**MRPS7 (mitochondrial ribosomal protein S7) in Equus caballus [ENSECAP00000019265]**

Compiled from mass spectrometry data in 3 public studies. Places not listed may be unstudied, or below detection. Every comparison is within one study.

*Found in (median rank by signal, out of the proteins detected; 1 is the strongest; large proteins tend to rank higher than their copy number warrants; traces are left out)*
- left ventricle [no. 1600 of 4500 (1 study)]
- right ventricle [no. 1600 of 4600 (1 study)]
- right atrium [no. 1800 of 4800 (1 study)]
- left atrium [no. 1800 of 3800 (2 studies, 1600 to 2000)]
- myofibroblasts [no. 2000 of 3200 (1 study)]